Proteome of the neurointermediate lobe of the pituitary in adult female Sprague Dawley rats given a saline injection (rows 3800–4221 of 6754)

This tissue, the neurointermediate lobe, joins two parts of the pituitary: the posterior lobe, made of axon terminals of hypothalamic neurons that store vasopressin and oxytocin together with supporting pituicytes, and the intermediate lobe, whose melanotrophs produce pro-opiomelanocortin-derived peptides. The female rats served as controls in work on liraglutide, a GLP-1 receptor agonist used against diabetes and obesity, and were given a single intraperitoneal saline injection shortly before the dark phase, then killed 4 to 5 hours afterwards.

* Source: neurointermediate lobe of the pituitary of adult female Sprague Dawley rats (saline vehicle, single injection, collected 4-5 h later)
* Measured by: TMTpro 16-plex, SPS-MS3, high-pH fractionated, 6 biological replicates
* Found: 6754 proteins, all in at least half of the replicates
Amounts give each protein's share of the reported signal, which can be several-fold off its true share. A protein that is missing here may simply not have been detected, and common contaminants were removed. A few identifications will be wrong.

3800. Arl8b (ADP-ribosylation factor-like protein 8B): 51 ppm
3801. Slc23a2 (Solute carrier family 23 member 2): 51 ppm
3802. Tbcc (Tubulin folding cofactor C): 51 ppm
3803. Tmem87b (Transmembrane protein 87B): 51 ppm
3804. Rftn2 (Raftlin family member 2): 51 ppm
3805. Tmem186 (Transmembrane protein 186): 51 ppm
3806. Emb (Embigin): 51 ppm
3807. Dazap1 (DAZ-associated protein 1): 51 ppm
3808. Slc5a6 (Sodium-dependent multivitamin transporter): 51 ppm
3809. Zdhhc5 (Palmitoyltransferase ZDHHC5): 51 ppm
3810. Aqr (RNA helicase aquarius): 51 ppm
3811. Ptprr (Receptor-type tyrosine-protein phosphatase R): 51 ppm
3812. Mcm3ap (Minichromosome maintenance complex component 3-associated protein): 51 ppm
3813. Llgl2 (LLGL scribble cell polarity complex component 2): 51 ppm
3814. Nat10 (RNA cytidine acetyltransferase): 51 ppm
3815. Khdrbs3 (KH domain-containing, RNA-binding, signal transduction-associated protein 3): 51 ppm
3816. Mroh1 (Maestro heat-like repeat family member 1): 51 ppm
3817. Mdp1 (Magnesium-dependent phosphatase 1): 51 ppm
3818. Rimbp2 (RIMS-binding protein 2): 51 ppm
3819. Kcmf1 (E3 ubiquitin-protein ligase KCMF1): 51 ppm
3820. P01836 (Ig kappa chain C region, A allele): 51 ppm
3821. Map3k5 (Mitogen-activated protein kinase kinase kinase): 51 ppm
3822. Borcs6 (BLOC-1-related complex subunit 6): 51 ppm
3823. Adcy6 (Adenylate cyclase type 6): 51 ppm
3824. Mt-nd4 (NADH-ubiquinone oxidoreductase chain 4): 51 ppm
3825. Zdbf2 (Zinc finger, DBF-type-containing 2): 51 ppm
3826. Lyrm9 (LYR motif-containing protein 9): 51 ppm
3827. Tlr3 (Toll-like receptor 3): 51 ppm
3828. Kdsr (3-ketodihydrosphingosine reductase): 51 ppm
3829. Tgfbrap1 (Transforming growth factor, beta receptor-associated protein 1): 51 ppm
3830. Gtpbp4 (GTP-binding protein 4): 51 ppm
3831. B3galt1 (Hexosyltransferase): 51 ppm
3832. Tmed4 (Transmembrane p24-trafficking protein 4): 51 ppm
3833. Lsm7 (LSM7 homolog, U6 small nuclear RNA and mRNA degradation-associated): 51 ppm
3834. Cog5 (Conserved oligomeric Golgi complex subunit 5): 51 ppm
3835. Ca13 (Carbonic anhydrase): 51 ppm
3836. Osbpl6 (Oxysterol-binding protein-like 6): 51 ppm
3837. LOC108352369 (Guanine nucleotide-binding protein subunit gamma): 51 ppm
3838. AABR07025928.1 (KH type-2 domain-containing protein): 50 ppm
3839. Myl12a (Myosin light chain 12A): 50 ppm
3840. Extl2 (Exostosin-like glycosyltransferase 2): 50 ppm
3841. Prpf38b (Pre-mRNA-splicing factor 38B): 50 ppm
3842. Rfk (Riboflavin kinase): 50 ppm
3843. B3glct (Beta 3-glucosyltransferase): 50 ppm
3844. Ndufaf7 (Protein arginine methyltransferase NDUFAF7, mitochondrial): 50 ppm
3845. Tmem132a (Transmembrane protein 132A): 50 ppm
3846. Hhip (Hedgehog-interacting protein): 50 ppm
3847. Pde1c (Calcium/calmodulin-dependent 3',5'-cyclic nucleotide phosphodiesterase 1C): 50 ppm
3848. Smndc1 (Survival of motor neuron-related-splicing factor 30): 50 ppm
3849. Afmid (Kynurenine formamidase): 50 ppm
3850. Glrx5 (Glutaredoxin 5): 50 ppm
3851. Pawr (PRKC apoptosis WT1 regulator protein): 50 ppm
3852. Dctn6 (Dynactin subunit 6): 50 ppm
3853. Gfer (FAD-linked sulfhydryl oxidase ALR): 50 ppm
3854. Unc13a (Protein unc-13 homolog A): 50 ppm
3855. Mob4 (MOB-like protein phocein): 50 ppm
3856. Chmp2b (Charged multivesicular body protein 2B): 50 ppm
3857. Gprasp2 (G protein-coupled receptor associated sorting protein 2): 50 ppm
3858. Efr3a (EFR3 homolog A): 50 ppm
3859. Marcksl1 (MARCKS-related protein): 50 ppm
3860. Mctp1 (Multiple C2 and transmembrane domain-containing protein 1): 50 ppm
3861. Use1 (Unconventional SNARE in the ER 1): 50 ppm
3862. Hax1 (HCLS1-associated protein X-1): 50 ppm
3863. Padi2 (Protein-arginine deiminase): 50 ppm
3864. Mospd2 (Motile sperm domain containing 2): 49 ppm
3865. Foxk1 (Forkhead box K1): 49 ppm
3866. Bod1l1 (Biorientation of chromosomes in cell division 1-like 1): 49 ppm
3867. Trmt10c (tRNA methyltransferase 10 homolog C): 49 ppm
3868. Mtpn (Myotrophin): 49 ppm
3869. Necap2 (Adaptin ear-binding coat-associated protein 2): 49 ppm
3870. Cd9 (CD9 antigen): 49 ppm
3871. Crtc2 (CREB-regulated transcription coactivator 2): 49 ppm
3872. Tmem41b (Transmembrane protein 41B): 49 ppm
3873. Plxna1 (Plexin A1): 49 ppm
3874. Dnajc1 (DnaJ heat shock protein family (Hsp40) member C1): 49 ppm
3875. Srr (Serine racemase): 49 ppm
3876. Zc3hc1 (Zc3hc1 protein): 49 ppm
3877. Cisd2 (Uncharacterized protein): 49 ppm
3878. Gnl2 (Nucleolar GTP-binding protein 2): 49 ppm
3879. Cptp (Ceramide-1-phosphate transfer protein): 49 ppm
3880. Itgb2 (Integrin beta): 49 ppm
3881. Nptx1 (Neuronal pentraxin-1): 49 ppm
3882. Csk (Tyrosine-protein kinase CSK): 49 ppm
3883. Anapc2 (Anaphase-promoting complex subunit 2): 49 ppm
3884. Pdcl (Phosducin-like protein): 49 ppm
3885. Pelp1 (Proline-, glutamic acid- and leucine-rich protein 1): 49 ppm
3886. Nlgn2 (Neuroligin-2): 49 ppm
3887. Pnma2 (PNMA family member 2): 49 ppm
3888. Casp8ap2 (Caspase 8-associated protein 2): 49 ppm
3889. Lhpp (Phospholysine phosphohistidine inorganic pyrophosphate phosphatase): 49 ppm
3890. Bet1 (BET1 homolog): 49 ppm
3891. Acsm3 (Acyl-coenzyme A synthetase ACSM3, mitochondrial): 49 ppm
3892. Ublcp1 (Ubiquitin-like domain-containing CTD phosphatase 1): 49 ppm
3893. Fnbp4 (Formin-binding protein 4): 49 ppm
3894. Acad8 (Acyl-CoA dehydrogenase family, member 8): 48 ppm
3895. Fhip2a (FHF complex subunit HOOK-interacting protein 2A): 48 ppm
3896. Nkiras2 (NFKB inhibitor interacting Ras-like protein 2 (Predicted), isoform CRA_a): 48 ppm
3897. C4bpa (C4b-binding protein alpha chain): 48 ppm
3898. Usp34 (Ubiquitin-specific peptidase 34): 48 ppm
3899. Fggy (FGGY carbohydrate kinase domain-containing): 48 ppm
3900. Oma1 (Metalloendopeptidase OMA1, mitochondrial): 48 ppm
3901. S100a9 (Protein S100-A9): 48 ppm
3902. Qrich1 (Glutamine-rich 1): 48 ppm
3903. Ttc39c (Tetratricopeptide repeat protein 39C): 48 ppm
3904. Ift172 (Intraflagellar transport protein 172 homolog): 48 ppm
3905. Ebna1bp2 (EBNA1-binding protein 2): 48 ppm
3906. Riox2 (Ribosomal oxygenase 2): 48 ppm
3907. Gng4 (G protein subunit gamma 4): 48 ppm
3908. Srp9 (Signal recognition particle 9 kDa protein): 48 ppm
3909. Nudcd2 (NudC domain-containing protein 2): 48 ppm
3910. Ttc7b (Tetratricopeptide repeat domain 7B): 48 ppm
3911. Oxa1l (OXA1L, mitochondrial inner membrane protein): 48 ppm
3912. Rhob (Rho-related GTP-binding protein RhoB): 48 ppm
3913. Fam50a (Family with sequence similarity 50, member A): 48 ppm
3914. Serinc1 (Serine incorporator 1): 48 ppm
3915. Xpo6 (Exportin 6): 48 ppm
3916. Crlf3 (Cytokine receptor-like factor 3): 48 ppm
3917. Btbd11 (BTB domain-containing 11): 48 ppm
3918. Pml (PML nuclear body scaffold): 48 ppm
3919. Strn3 (Striatin-3): 48 ppm
3920. Trappc5 (Trafficking protein particle complex subunit 5): 48 ppm
3921. Prcp (Prolylcarboxypeptidase): 47 ppm
3922. L2hgdh (L-2-hydroxyglutarate dehydrogenase): 47 ppm
3923. Spock3 (SPARC/osteonectin, cwcv and kazal-like domains proteoglycan 3): 47 ppm
3924. Mapk12 (Mitogen-activated protein kinase 12): 47 ppm
3925. Hist1h2bo (Histone H2B): 47 ppm
3926. Ghitm (Growth hormone-inducible transmembrane protein): 47 ppm
3927. Pxdn (Peroxidase): 47 ppm
3928. Mrpl22 (Large ribosomal subunit protein uL22m): 47 ppm
3929. Pdlim4 (PDZ and LIM domain protein 4): 47 ppm
3930. Septin5 (Septin-5): 47 ppm
3931. C1galt1c1 (C1GALT1-specific chaperone 1): 47 ppm
3932. Sap18 (Histone deacetylase complex subunit SAP18): 47 ppm
3933. Timm17b (Translocase of inner mitochondrial membrane 17b): 47 ppm
3934. Ncs1 (Neuronal calcium sensor 1): 47 ppm
3935. Dcaf1 (DDB1 and CUL4-associated factor 1): 47 ppm
3936. Clvs1 (Clavesin-1): 47 ppm
3937. Sat2 (Spermidine/spermine N1-acetyltransferase family member 2): 47 ppm
3938. ENSRNOG00000066926 (Ig-like domain-containing protein): 47 ppm
3939. Pip4k2c (Phosphatidylinositol 5-phosphate 4-kinase type-2 gamma): 47 ppm
3940. Slc12a6 (Solute carrier family 12, member 6): 47 ppm
3941. Ptcd3 (Pentatricopeptide repeat domain 3): 47 ppm
3942. LOC100910418 (Tissue-type plasminogen activator): 47 ppm
3943. Ext2 (Exostoses (Multiple) 2 (Predicted)): 47 ppm
3944. Cox6a1 (Cytochrome c oxidase subunit 6A1, mitochondrial): 47 ppm
3945. Slc25a42 (Mitochondrial coenzyme A transporter SLC25A42): 47 ppm
3946. Erlin1 (ER lipid raft-associated 1): 47 ppm
3947. Strada (STE20-related kinase adapter protein alpha): 47 ppm
3948. Chmp3 (Charged multivesicular body protein 3): 47 ppm
3949. Vma12 (Vacuolar ATPase assembly protein VMA12): 47 ppm
3950. Eif2b5 (Translation initiation factor eIF2B subunit epsilon): 47 ppm
3951. Glipr2 (GLI pathogenesis-related 2): 47 ppm
3952. Aldh1a2 (Retinal dehydrogenase 2): 47 ppm
3953. Tbck (TBC1 domain-containing kinase): 47 ppm
3954. Yes1 (Tyrosine-protein kinase): 47 ppm
3955. Rps6ka1 (Ribosomal protein S6 kinase alpha-1): 47 ppm
3956. Pcmtd2 (Protein-L-isoaspartate (D-aspartate) O-methyltransferase domain-containing 2): 47 ppm
3957. Rnf2 (E3 ubiquitin-protein ligase RING2): 47 ppm
3958. Bbs2 (BBSome complex member BBS2): 47 ppm
3959. Slc8a3 (Sodium/calcium exchanger 3): 47 ppm
3960. Rida (2-iminobutanoate/2-iminopropanoate deaminase): 47 ppm
3961. RT1-Bb (Rano class II histocompatibility antigen, B-1 beta chain): 47 ppm
3962. Cnbp (CCHC-type zinc finger nucleic acid binding protein): 47 ppm
3963. Exoc6b (Exocyst complex component): 47 ppm
3964. Elac2 (Zinc phosphodiesterase ELAC protein 2): 46 ppm
3965. Hba-a1 (Hemoglobin alpha, adult chain 1): 46 ppm
3966. Slc25a25 (Calcium-binding mitochondrial carrier protein SCaMC-2): 46 ppm
3967. Echdc3 (Enoyl-CoA hydratase domain-containing protein 3, mitochondrial): 46 ppm
3968. Q505I4 (UPF0235 protein C15orf40 homolog): 46 ppm
3969. Hspb11 (Heat shock protein family B (small), member 11): 46 ppm
3970. Mt3 (Metallothionein-3): 46 ppm
3971. Zbtb8os (Protein archease): 46 ppm
3972. Phax (Phosphorylated adapter RNA export protein): 46 ppm
3973. Upp1 (Uridine phosphorylase 1): 46 ppm
3974. Igfals (Insulin-like growth factor binding protein, acid labile subunit, isoform CRA_a): 46 ppm
3975. Dmap1 (DNA methyltransferase 1-associated protein 1): 46 ppm
3976. Arid1b (AT-rich interaction domain 1B): 46 ppm
3977. Renbp (N-acylglucosamine 2-epimerase): 46 ppm
3978. Hps5 (Hermansky-Pudlak syndrome 5 protein homolog): 46 ppm
3979. Sec14l2 (SEC14-like protein 2): 46 ppm
3980. Cc2d2a (Coiled-coil and C2 domain-containing 2A): 46 ppm
3981. Stx5 (Syntaxin-5): 46 ppm
3982. Ankrd13a (Ankyrin repeat domain 13a): 46 ppm
3983. Galnt13 (Polypeptide N-acetylgalactosaminyltransferase 13): 46 ppm
3984. Nckipsd (NCK-interacting protein with SH3 domain): 46 ppm
3985. Ptprc (Receptor-type tyrosine-protein phosphatase C): 46 ppm
3986. Tango2 (Transport and golgi organization 2 homolog): 46 ppm
3987. Srpk1 (SFRS protein kinase 1): 46 ppm
3988. Arhgef11 (Rho guanine nucleotide exchange factor 11): 46 ppm
3989. Rpe (Ribulose-5-phosphate-3-epimerase): 46 ppm
3990. Guf1 (GTP-binding elongation factor GUF1): 46 ppm
3991. Slc4a10 (Sodium-driven chloride bicarbonate exchanger): 46 ppm
3992. LOC100294508 (Dyslexia susceptibility 2-like): 46 ppm
3993. Gtf3c4 (General transcription factor IIIC subunit 4): 46 ppm
3994. Lgalsl (Galectin): 46 ppm
3995. Mthfs (5-formyltetrahydrofolate cyclo-ligase): 46 ppm
3996. Mtss2 (MTSS I-BAR domain-containing 2): 46 ppm
3997. Lrrc8a (Volume-regulated anion channel subunit LRRC8A): 46 ppm
3998. Arpc4 (Actin-related protein 2/3 complex subunit 4): 46 ppm
3999. Fgf12 (Fibroblast growth factor 12): 45 ppm
4000. Rbm10 (RNA-binding protein 10): 45 ppm
4001. Mfsd6 (Major facilitator superfamily domain-containing 6): 45 ppm
4002. Emg1 (EMG1 N1-specific pseudouridine methyltransferase): 45 ppm
4003. Cwc15 (Spliceosome-associated protein CWC15 homolog): 45 ppm
4004. Rab15 (Ras-related protein Rab-15): 45 ppm
4005. Eef1e1 (Eukaryotic translation elongation factor 1 epsilon 1): 45 ppm
4006. Cd63 (CD63 antigen): 45 ppm
4007. Nes (Nestin): 45 ppm
4008. Bola2-ps1 (BolA family member 2, pseudogene 1): 45 ppm
4009. Cxcl14 (C-X-C motif chemokine ligand 14): 45 ppm
4010. Brix1 (Brix domain containing 2, isoform CRA_a): 45 ppm
4011. Depdc5 (DEP domain-containing 5, GATOR1 subcomplex subunit): 45 ppm
4012. Mcub (Calcium uniporter regulatory subunit MCUb): 45 ppm
4013. Samd4b (Sterile alpha motif domain-containing 4B): 45 ppm
4014. Lamp2 (Lysosome-associated membrane glycoprotein 2): 45 ppm
4015. Wapl (WAPL cohesin release factor): 45 ppm
4016. Elp4 (Elongator acetyltransferase complex subunit 4): 45 ppm
4017. Acsl4 (Long-chain-fatty-acid--CoA ligase 4): 45 ppm
4018. Actr3b (Actin-related protein 3B): 45 ppm
4019. Phf2 (PHD finger protein 2): 45 ppm
4020. Mrpl46 (Large ribosomal subunit protein mL46): 45 ppm
4021. Atp6v0a2 (V-type proton ATPase subunit a): 45 ppm
4022. Rint1 (RAD50 interactor 1): 45 ppm
4023. Zfp326 (Zinc finger protein 326): 45 ppm
4024. Ggps1 (Geranylgeranyl pyrophosphate synthase): 45 ppm
4025. Mxra8 (Matrix remodeling-associated protein 8): 45 ppm
4026. Ntpcr (Nucleoside-triphosphatase, cancer-related): 45 ppm
4027. Sptlc1 (Serine palmitoyltransferase 1): 45 ppm
4028. Tymp (Thymidine phosphorylase): 45 ppm
4029. Fhod1 (Formin homology 2 domain-containing 1): 45 ppm
4030. Fbxo6 (F-box only protein 6): 45 ppm
4031. Shc1 (SHC-transforming protein 1): 45 ppm
4032. Faah (Fatty-acid amide hydrolase 1): 45 ppm
4033. Mad1l1 (Mitotic arrest deficient 1-like 1): 45 ppm
4034. Dsg2 (Desmoglein 2): 45 ppm
4035. Mt2 (Metallothionein-2): 45 ppm
4036. Csnk1g3 (Non-specific serine/threonine protein kinase): 45 ppm
4037. Fry (FRY microtubule-binding protein): 45 ppm
4038. Rrm1 (Ribonucleoside-diphosphate reductase): 45 ppm
4039. Vcan (Versican core protein): 45 ppm
4040. Ethe1 (ETHE1, persulfide dioxygenase): 45 ppm
4041. Commd6 (COMM domain-containing 6): 45 ppm
4042. Sar1b (Small COPII coat GTPase SAR1B): 45 ppm
4043. Arhgef18 (Rho/Rac guanine nucleotide exchange factor 18): 45 ppm
4044. LOC291863 (Carboxylic ester hydrolase): 45 ppm
4045. Tub (Tubby protein homolog): 45 ppm
4046. Rab8a (Ras-related protein Rab-8A): 45 ppm
4047. Rgs17 (Regulator of G-protein signaling 17 (Predicted), isoform CRA_a): 45 ppm
4048. Lyrm7 (Complex III assembly factor LYRM7): 45 ppm
4049. Exosc9 (Exosome complex component RRP45): 44 ppm
4050. Jam3 (Junctional adhesion molecule C): 44 ppm
4051. A0A8I5YBS8 (Uncharacterized protein): 44 ppm
4052. Ythdf3 (YTH N(6)-methyladenosine RNA-binding protein 3): 44 ppm
4053. Tmem165 (Putative divalent cation/proton antiporter TMEM165): 44 ppm
4054. Abhd12 (Lysophosphatidylserine lipase ABHD12): 44 ppm
4055. Slitrk6 (SLIT and NTRK-like family, member 6): 44 ppm
4056. Lsm14a (LSM14A mRNA-processing body assembly factor): 44 ppm
4057. Steap4 (Ab1-219): 44 ppm
4058. Sp1 (Transcription factor Sp1): 44 ppm
4059. Sdsl (Serine dehydratase-like): 44 ppm
4060. Shfl (Shiftless antiviral inhibitor of ribosomal frameshifting protein homolog): 44 ppm
4061. P33monox (Putative monooxygenase p33MONOX): 44 ppm
4062. Atat1 (Alpha-tubulin N-acetyltransferase 1): 44 ppm
4063. Rtn4ip1 (Reticulon 4-interacting protein 1): 44 ppm
4064. Ppp1r12b (Protein phosphatase 1, regulatory subunit 12B): 44 ppm
4065. Trim21 (RING-type E3 ubiquitin transferase): 44 ppm
4066. Fdx2 (Ferredoxin 2): 44 ppm
4067. Cracdl (CRACD-like): 44 ppm
4068. Mtfr1l (Mitochondrial fission regulator 1-like): 44 ppm
4069. Thoc3 (THO complex 3): 44 ppm
4070. Prrc2b (Proline-rich coiled-coil 2B): 44 ppm
4071. Mtmr12 (Myotubularin-related protein 12): 44 ppm
4072. Lyz1 (Lysozyme C-1): 44 ppm
4073. Gfod2 (Glucose-fructose oxidoreductase domain-containing 2): 44 ppm
4074. Cox6c2 (Cytochrome c oxidase subunit 6C-2): 44 ppm
4075. Mt-nd1 (NADH-ubiquinone oxidoreductase chain 1): 44 ppm
4076. Selenoo (Selenoprotein O): 44 ppm
4077. Pi16 (Peptidase inhibitor 16): 44 ppm
4078. Papss1 (3'-phosphoadenosine 5'-phosphosulfate synthase 1): 44 ppm
4079. RGD1307100 (Similar to RIKEN cDNA D630029K19): 44 ppm
4080. Vps8 (VPS8 subunit of CORVET complex): 44 ppm
4081. Zfp800 (Zinc finger protein 800): 43 ppm
4082. Caskin2 (Cask-interacting protein 2): 43 ppm
4083. Gba2 (Non-lysosomal glucosylceramidase): 43 ppm
4084. AABR07044383.1 (Ig-like domain-containing protein): 43 ppm
4085. Hip1 (Huntingtin-interacting protein 1): 43 ppm
4086. Bbs1 (Bardet-Biedl syndrome 1): 43 ppm
4087. Q5XII8 (Protein C1orf43 homolog): 43 ppm
4088. F8a1 (40-kDa huntingtin-associated protein): 43 ppm
4089. Macrod2 (Mono-ADP ribosylhydrolase 2): 43 ppm
4090. Kdm3b (Lysine demethylase 3B): 43 ppm
4091. Wdsub1 (WD repeat, SAM and U-box domain-containing protein 1): 43 ppm
4092. Lipa (Lysosomal acid lipase/cholesteryl ester hydrolase): 43 ppm
4093. Champ1 (Chromosome alignment maintaining phosphoprotein 1): 43 ppm
4094. Pomgnt2 (Protein O-linked-mannose beta-1,4-N-acetylglucosaminyltransferase 2): 43 ppm
4095. Nup188 (Nucleoporin 188): 43 ppm
4096. Icam2 (Intercellular adhesion molecule 2): 43 ppm
4097. Paxx (PAXX, non-homologous end joining factor): 43 ppm
4098. Slit3 (Slit homolog 3 protein): 43 ppm
4099. Borcs7 (BLOC-1-related complex subunit 7): 43 ppm
4100. Rdh13 (Retinol dehydrogenase 13): 43 ppm
4101. Rab11fip1 (Rab11 family-interacting protein 1): 43 ppm
4102. Cnst (Consortin, connexin sorting protein): 43 ppm
4103. Eif2b1 (Translation initiation factor eIF-2B subunit alpha): 43 ppm
4104. Nt5dc3 (5'-nucleotidase domain-containing 3): 43 ppm
4105. Srsf9 (Serine/arginine-rich splicing factor 9): 43 ppm
4106. Telo2 (Telomere length regulation protein TEL2 homolog): 43 ppm
4107. Agtpbp1 (Tubulin-glutamate carboxypeptidase): 43 ppm
4108. Rcor1 (REST corepressor 1): 43 ppm
4109. Phactr2 (Phosphatase and actin regulator 2): 43 ppm
4110. Cyb561 (Cytochrome b-561): 43 ppm
4111. Ints1 (Integrator complex subunit 1): 43 ppm
4112. Plp1 (Myelin proteolipid protein): 43 ppm
4113. Mipep (Mitochondrial intermediate peptidase): 43 ppm
4114. Ccdc12 (Coiled-coil domain containing 12 (Predicted), isoform CRA_a): 43 ppm
4115. Mbd2 (Methyl-CpG-binding domain protein 2): 42 ppm
4116. Bag1 (BAG family molecular chaperone regulator 1): 42 ppm
4117. Bcas2 (Pre-mRNA-splicing factor SPF27): 42 ppm
4118. Dynlt1 (Dynein light chain Tctex-type 1): 42 ppm
4119. Pik3c2a (Phosphatidylinositol 3-kinase, C2 domain containing, alpha polypeptide (Predicted), isoform CRA_a): 42 ppm
4120. Thsd4 (Thrombospondin type 1 domain-containing 4): 42 ppm
4121. C6 (Complement component C6): 42 ppm
4122. Snrnp27 (U4/U6.U5 small nuclear ribonucleoprotein 27 kDa protein): 42 ppm
4123. Slco1c1 (Solute carrier organic anion transporter family member 1C1): 42 ppm
4124. A0A8I5ZKP0 (Similar to expressed sequence AW549877): 42 ppm
4125. Usp48 (Ubiquitinyl hydrolase 1): 42 ppm
4126. Txn2 (Thioredoxin, mitochondrial): 42 ppm
4127. Atp11c (ATPase, class VI, type 11C): 42 ppm
4128. Lamtor5 (Ragulator complex protein LAMTOR5): 42 ppm
4129. Polr3f (DNA-directed RNA polymerase III subunit RPC6): 42 ppm
4130. Pdgfrb (Platelet-derived growth factor receptor beta): 42 ppm
4131. Prpf3 (U4/U6 small nuclear ribonucleoprotein Prp3): 42 ppm
4132. Hspbp1 (Hsp70-binding protein 1): 42 ppm
4133. Cpeb4 (Cytoplasmic polyadenylation element-binding protein 4): 42 ppm
4134. Mrpl40 (Large ribosomal subunit protein mL40): 42 ppm
4135. Il6st (Interleukin-6 receptor subunit beta): 42 ppm
4136. LOC100361907 (Cfh protein): 42 ppm
4137. Coq3 (Ubiquinone biosynthesis O-methyltransferase, mitochondrial): 42 ppm
4138. Sema4b (RCG24677, isoform CRA_a): 42 ppm
4139. AABR07021955.1 (Lamin B receptor): 42 ppm
4140. Polr2d (RNA polymerase II subunit D): 42 ppm
4141. Fah (Fumarylacetoacetase): 42 ppm
4142. Rbbp5 (RB-binding protein 5, histone lysine methyltransferase complex subunit): 42 ppm
4143. Setd7 (SET domain-containing 7, histone lysine methyltransferase): 42 ppm
4144. Recql (ATP-dependent DNA helicase Q1): 42 ppm
4145. Pmpcb (Mitochondrial-processing peptidase subunit beta): 42 ppm
4146. Leo1 (RNA polymerase-associated protein LEO1): 42 ppm
4147. Exosc8 (Exosome component 8): 42 ppm
4148. Tex10 (Testis expressed gene 10 (Predicted)): 42 ppm
4149. Exosc7 (Exosome component 7): 42 ppm
4150. Sumo4 (Small ubiquitin-related modifier): 42 ppm
4151. Mbnl2 (Muscleblind-like protein 2): 42 ppm
4152. Gabpa (GA-binding protein transcription factor subunit alpha): 42 ppm
4153. Cpne6 (Copine 6): 42 ppm
4154. Cox7a2 (Cytochrome c oxidase subunit 7A2, mitochondrial): 42 ppm
4155. Sh3bgrl3 (Uncharacterized protein): 42 ppm
4156. Slc12a7 (Solute carrier family 12 member 7): 41 ppm
4157. Sult2b1 (Sulfotransferase 2B1): 41 ppm
4158. Hdhd5 (Haloacid dehalogenase-like hydrolase domain-containing 5): 41 ppm
4159. Scrn2 (Secernin-2): 41 ppm
4160. Fmo1 (Flavin-containing monooxygenase 1): 41 ppm
4161. Tor1aip2 (Torsin-1A-interacting protein 2): 41 ppm
4162. Zswim8 (Zinc finger, SWIM-type-containing 8): 41 ppm
4163. Cacna1e (Voltage-dependent R-type calcium channel subunit alpha-1E): 41 ppm
4164. Acot1 (Acyl-coenzyme A thioesterase 1): 41 ppm
4165. Ap4s1 (Adaptor-related protein complex 4 subunit sigma 1): 41 ppm
4166. Stk11 (Serine/threonine-protein kinase STK11): 41 ppm
4167. Rabl3 (RAB, member of RAS oncogene family-like 3): 41 ppm
4168. Pabpn1 (Poly(A)-binding protein, nuclear 1): 41 ppm
4169. Rpl26 (Large ribosomal subunit protein uL24): 41 ppm
4170. Dcun1d3 (DCN1-like protein 3): 41 ppm
4171. Npl (N-acetylneuraminate lyase): 41 ppm
4172. Ogfr (Opioid growth factor receptor): 41 ppm
4173. Ciao1 (Probable cytosolic iron-sulfur protein assembly protein CIAO1): 41 ppm
4174. Selenos (Selenoprotein S): 41 ppm
4175. Saraf (Store-operated calcium entry-associated regulatory factor): 41 ppm
4176. Nelfa (Negative elongation factor complex member A): 41 ppm
4177. Trmt1 (tRNA methyltransferase 1): 41 ppm
4178. Stk38 (Serine/threonine kinase 38): 41 ppm
4179. Rnf181 (E3 ubiquitin-protein ligase RNF181): 41 ppm
4180. Rpp30 (Ribonuclease P/MRP subunit p30): 41 ppm
4181. Itpkb (Inositol-trisphosphate 3-kinase B): 41 ppm
4182. Nubp2 (Cytosolic Fe-S cluster assembly factor NUBP2): 41 ppm
4183. Scaf8 (SR-related and CTD-associated factor 8): 41 ppm
4184. Tmub1 (Transmembrane and ubiquitin-like domain-containing protein 1): 41 ppm
4185. Slc20a2 (Sodium-dependent phosphate transporter 2): 41 ppm
4186. Zfp516 (Zinc finger protein 516): 41 ppm
4187. Phf6 (PHD finger protein 6): 41 ppm
4188. Nt5e (5'-nucleotidase): 41 ppm
4189. RGD1311575 (Capping protein-inhibiting regulator of actin dynamics): 41 ppm
4190. Map4k2 (Mitogen-activated protein kinase kinase kinase kinase 2): 41 ppm
4191. Dock4 (Dedicator of cytokinesis 4): 41 ppm
4192. Gpam (Glycerol-3-phosphate acyltransferase 1, mitochondrial): 41 ppm
4193. Xab2 (Pre-mRNA-splicing factor SYF1): 41 ppm
4194. Clic5 (Chloride intracellular channel protein 5): 41 ppm
4195. Ficd (Protein adenylyltransferase FICD): 41 ppm
4196. Yeats4 (YEATS domain containing 4 (Predicted), isoform CRA_b): 41 ppm
4197. Cdk11b (Cyclin-dependent kinase 11B): 40 ppm
4198. Sephs1 (Selenide, water dikinase): 40 ppm
4199. Lemd3 (LEM domain-containing 3): 40 ppm
4200. Ercc1 (ERCC excision repair 1, endonuclease non-catalytic subunit): 40 ppm
4201. Zpr1 (ZPR1 zinc finger): 40 ppm
4202. Ptp4a2 (Protein tyrosine phosphatase type IVA 2): 40 ppm
4203. Cops8 (COP9 signalosome complex subunit 8): 40 ppm
4204. Plekhb2 (Pleckstrin homology domain-containing B2): 40 ppm
4205. Fxyd7 (FXYD domain-containing ion transport regulator 7): 40 ppm
4206. Psmg1 (Proteasome assembly chaperone 1): 40 ppm
4207. Pla2g6 (85/88 kDa calcium-independent phospholipase A2): 40 ppm
4208. Vrk1 (VRK serine/threonine kinase 1): 40 ppm
4209. Arhgef40 (Rho guanine nucleotide exchange factor 40): 40 ppm
4210. Arl10 (ADP-ribosylation factor-like 10): 40 ppm
4211. Ptgis (Prostacyclin synthase): 40 ppm
4212. Casc3 (Protein CASC3): 40 ppm
4213. Gpr107 (Protein GPR107): 40 ppm
4214. Gsdmd (Gasdermin D): 40 ppm
4215. Tbc1d15 (TBC1 domain family, member 15): 40 ppm
4216. Ogfrl1 (Opioid growth factor receptor-like protein 1): 40 ppm
4217. Pf4 (Platelet factor 4): 40 ppm
4218. Coq5 (2-methoxy-6-polyprenyl-1,4-benzoquinol methylase, mitochondrial): 40 ppm
4219. Micu3 (Calcium uptake protein 3, mitochondrial): 40 ppm
4220. Dut (Deoxyuridine 5'-triphosphate nucleotidohydrolase): 40 ppm
4221. Anp32b (Acidic leucine-rich nuclear phosphoprotein 32 family member B): 40 ppm